**Polar metabolites in human osteosarcoma cell lines (HILIC positive-mode LC-MS)**

Human osteosarcoma cell lines were grown untreated in several standard media with 10% fetal bovine serum. Water-soluble metabolites were extracted in cold 80% methanol after a saline wash. They were measured by targeted hydrophilic-interaction LC with positive-mode triple-quadrupole mass spectrometry. Each sample is a different cell line.

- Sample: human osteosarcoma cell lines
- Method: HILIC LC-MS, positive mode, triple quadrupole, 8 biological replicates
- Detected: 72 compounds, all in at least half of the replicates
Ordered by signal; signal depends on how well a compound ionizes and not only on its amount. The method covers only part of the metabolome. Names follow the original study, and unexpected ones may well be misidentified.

| rank | name |
| --- | --- |
| 1 | Proline |
| 2 | Phenylalanine |
| 3 | 1-Methylnicotinamide |
| 4 | Isoleucine |
| 5 | Choline |
| 6 | Leucine |
| 7 | Glutamine |
| 8 | Betaine |
| 9 | Glutamic acid |
| 10 | CAR 2:0 |
| 11 | Creatine |
| 12 | Histidine |
| 13 | Lysine |
| 14 | Valine |
| 15 | Arginine |
| 16 | Thiamine |
| 17 | CAR 3:0 |
| 18 | Gamma-butyrobetaine |
| 19 | Butyrylcarnitine or Isobutyrylcarnitine |
| 20 | Carnitine |
| 21 | Creatinine |
| 22 | Putrescine |
| 23 | Pyroglutamic acid |
| 24 | Threonine |
| 25 | Tryptophan |
| 26 | Taurine |
| 27 | Alanine |
| 28 | Valerylcarnitine or Isovalerylcarnitine or 2-Methylbutyroylcarnitine |
| 29 | Hydroxyproline |
| 30 | Ornithine |
| 31 | Glycerophosphocholine |
| 32 | Methionine |
| 33 | Asparagine |
| 34 | Tyrosine |
| 35 | Symmetric dimethylarginine or Asymmetric dimethylarginine |
| 36 | Aspartic acid |
| 37 | Serine |
| 38 | Nicotinamide |
| 39 | Adenosine |
| 40 | Allantoin |
| 41 | Dimethylglycine |
| 42 | GABA |
| 43 | Methionine sulfoxide |
| 44 | beta-Alanine |
| 45 | N-Carbamoyl-beta-alanine |
| 46 | Carnosine |
| 47 | Citrulline |
| 48 | 2'-Deoxycytidine |
| 49 | CAR 3:0;DC |
| 50 | Glycine |
| 51 | Thymidine |
| 52 | NMMA |
| 53 | 2'-Deoxyadenosine |
| 54 | CAR 16:0 |
| 55 | Kynurenic acid |
| 56 | CAR 6:0 |
| 57 | Xanthosine |
| 58 | CAR 18:1 |
| 59 | Homocysteine |
| 60 | Pipecolic acid |
| 61 | CAR 18:0 |
| 62 | Sarcosine |
| 63 | S-Adenosylhomocysteine |
| 64 | CAR 14:0 |
| 65 | Hexose |
| 66 | Serotonin |
| 67 | Acetylglycine |
| 68 | CAR 12:0 |
| 69 | Heptanoylcarnitine |
| 70 | Anserine |
| 71 | 5-Hydroxyindoleacetic acid |
| 72 | CAR 20:4 |

1-Methylnicotinamide ranks third, just behind proline and phenylalanine. This reflects strong activity of nicotinamide N-methyltransferase, an enzyme typical of mesenchymal cells. Signal depends on ionization efficiency, so glycine and sugars rank low.